Title: Dctd, Deoxycytidylate deaminase, Mus musculus

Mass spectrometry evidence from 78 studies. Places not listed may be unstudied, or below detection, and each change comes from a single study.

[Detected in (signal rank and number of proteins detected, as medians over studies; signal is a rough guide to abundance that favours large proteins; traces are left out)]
lung adenocarcinoma cells | rank 1400 of 5500 (1 study)
pancreatic epithelial cells | rank 1400 of 5400 (1 study)
blood progenitor cells | rank 2300 of 8300 (1 study)
retinal progenitor cells | rank 1900 of 4700 (1 study)
pluripotent stem cells | rank 2300 of 7000 (1 study)
spinal cord stem cell cultures | rank 2600 of 7700 (1 study)
embryo head | rank 2700 of 7400 (1 study)
ovary | rank 2800 of 7900 (1 study)
morula | rank 2300 of 4300 (2 studies, 1400 to 3300)
embryonic stem cells | rank 2600 of 5000 (21 studies, middle half 2400 to 3200)
preCFU-E bone marrow progenitors | rank 2500 of 4400 (1 study)
NIH-3T3 cells | rank 3100 of 6800 (1 study)
BV-2 cells | rank 3200 of 7100 (2 studies, 2900 to 3500)
colon epithelial cells | rank 2700 of 4700 (1 study)
Neuro-2a cells | rank 3400 of 7200 (2 studies, 1800 to 5000)
B16-F10 cells | rank 3400 of 7400 (1 study)
CGR8 cells | rank 3100 of 6000 (1 study)
spermatogonia | rank 3100 of 5900 (2 studies, 2100 to 4100)
anterior presomitic mesoderm | rank 3500 of 7500 (1 study)
embryonic fibroblasts | rank 3400 of 6800 (7 studies, 1800 to 5300)
late 2-cell embryo | rank 3000 of 5200 (2 studies, 2800 to 3300)
ML-1 cells | rank 3500 of 7000 (1 study)
embryo | rank 3200 of 5400 (2 studies, 3000 to 3300)
somites | rank 3800 of 7500 (1 study)
preMegE bone marrow progenitors | rank 2900 of 4200 (1 study)
posterior presomitic mesoderm | rank 4000 of 7400 (1 study)
head | rank 3500 of 5800 (1 study)
embryonic cerebral cortex | rank 3400 of 5300 (1 study)
neocortex | rank 3500 of 5100 (1 study)
cultured microglia | rank 4200 of 7000 (1 study)
jejunum | rank 4400 of 7600 (2 studies, 2800 to 6000)
neuroblastoma tumor | rank 4700 of 8200 (2 studies, 2700 to 6600)
E0771 cells | rank 4000 of 6000 (1 study)
LM3 cells | rank 3900 of 5800 (1 study)
cardiac outflow tract | rank 4200 of 6200 (1 study)
testis | rank 5200 of 8900 (2 studies, 3300 to 7100)
CD8+ T cells | rank 4700 of 7400 (4 studies, 3500 to 5000)
hematopoietic progenitor cells | rank 4600 of 6600 (1 study)

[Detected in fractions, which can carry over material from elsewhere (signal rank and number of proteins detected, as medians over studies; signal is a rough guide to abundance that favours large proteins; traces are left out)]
bone marrow, cytoplasm | rank 2200 of 8000 (1 study)

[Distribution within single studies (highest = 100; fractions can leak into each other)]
fractions of neural stem cells: cytosol 100, whole 48, nucleus 11
fractions of 4T1 cells: blebbisomes 100, large extracellular vesicles 75, 2800 g pellet 47, small extracellular vesicles 39, down to motile vesicles 33

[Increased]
splenic CD23+ B cells from mice, purified and stimulated in vitro; TLR9 ligand added vs none, in wild-type B cells stimulated with anti-IgM and anti-CD40: 1.4-fold (n=4)
B cells purified from lymph nodes of adult C57BL/6 mice; anti-IgM + anti-CD40 (40 h) vs naive: quantified only in IgM + CD40 (n=3)
B cells purified from lymph nodes of adult C57BL/6 mice; anti-IgM + anti-CD40 + IL-4 (40 h) vs naive: quantified only in IgM + CD40 + IL-4 (n=3)
B cells purified from lymph nodes of adult C57BL/6 mice; anti-IgM + IL-4 (40 h) vs naive: quantified only in IgM + IL-4 (n=3)
CD8+ T cells from wild-type mice; CD3/CD28 stimulation for 48 h vs not stimulated, Foxk1 knockout: quantified only in KO 48 h (n=4)
mouse embryonic fibroblasts and early iPSC colonies during reprogramming with Yamanaka factors; day 3 vs day 0 of reprogramming, wild-type: 2-fold (n=3)
immortalized mouse embryonic fibroblasts; Clpp knockout vs control, both with non-targeting siRNA: 1.8-fold (n=3)
immortalized mouse embryonic fibroblasts; Clpp knockout plus Lonp1 knockdown vs control: 1.8-fold (n=3)
mouse E14Tg2a embryonic stem cells; epiblast-like stem cells (72 h) vs 2iL ground state: 2-fold (n=3)
female 1.8 XX mouse embryonic stem cells; XO vs XX wild type: 1.6-fold (n=6)
epiblast-like cells differentiated for 48 h from mouse J1 embryonic stem cells vs naive mouse J1 embryonic stem cells cultured in 2i/LIF; epiblast-like cells (48 h differentiation) vs naive embryonic stem cells, both wild type: 1.6-fold (n=3)
mouse embryonic stem cell-derived gastruloids; 120 h vs 0 h: 1.8-fold (n=3)
mouse embryonic stem cell-derived gastruloids; 96 h vs 0 h: 1.5-fold (n=3)
allograft tumors of mouse melanoma cells grown in C57BL/6 mice; Ndufs4 knockout vs non-targeting control: 1.7-fold (n=4)

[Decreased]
splenic follicular B cells from mice, sorted and activated in culture with anti-IgM and IL-4 for 24 h; Myc knockout vs control: quantified only in Control (n=3)
mouse embryonic fibroblasts and early iPSC colonies during reprogramming with Yamanaka factors; CYLD-deficient vs wild-type, day 3 of reprogramming: 2.9-fold (n=3)
mouse embryonic fibroblasts and early iPSC colonies during reprogramming with Yamanaka factors; CYLD-deficient vs wild-type, day 4 of reprogramming: 2-fold (n=3)
cultured early preimplantation embryos of mice; cycloheximide (9 h) vs untreated (9 h): 2.4-fold (n=2)
immortalized bone-marrow-derived macrophages from mice; Pam3CSK4 priming then transfected Kdo2-lipid A vs untreated: quantified only in Untreated (n=3)
immortalized bone-marrow-derived macrophages from mice; Pam3CSK4 priming then transfected lipid IVa vs untreated: quantified only in Untreated (n=3)
mouse embryonic fibroblast (MEF) cells; osmotic stress (sucrose 450 mosm/L, 24 h) vs control medium, both mock transfected: quantified only in mock control (n=5)

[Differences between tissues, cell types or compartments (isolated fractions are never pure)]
extracellular vesicles from mouse 4T1 breast cancer cells; MoVes vs large EVs: 2.6-fold lower (n=3)
mouse neural stem cells; nucleus vs whole cell input: 4.3-fold lower (n=4)
mouse neural stem cells; nucleus vs cytosol: 9.2-fold lower (n=4)